Title: PF3D7_1338700 (Uncharacterized protein), Plasmodium falciparum

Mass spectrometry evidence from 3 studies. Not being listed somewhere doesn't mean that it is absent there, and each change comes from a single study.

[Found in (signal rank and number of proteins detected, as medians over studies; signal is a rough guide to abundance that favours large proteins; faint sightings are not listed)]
- asexual blood stage (Plasmodium falciparum with Homo sapiens): rank 1800 of 5900 (1 study)
- cultured cells: rank 2100 of 3800 (2 studies, 2000 to 2200)
- gametocytes: rank 2700 of 4300 (1 study)

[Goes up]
- GD1 knockout vs wild type, day 3 [Plasmodium falciparum gametocytes in cultured human red blood cells]: 1.7× (n=5)
- DPL deletion vs wild type, day 6 [Plasmodium falciparum IGP2 gametocytes in cultured human red blood cells]: 2× (n=4)
- DPL deletion vs wild type, day 9 [Plasmodium falciparum IGP2 gametocytes in cultured human red blood cells]: 1.5× (n=4)

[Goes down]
- GID2 knockout vs wild type [Plasmodium falciparum parasites in cultured human red blood cells, whole cell lysate]: 1.7× (n=5)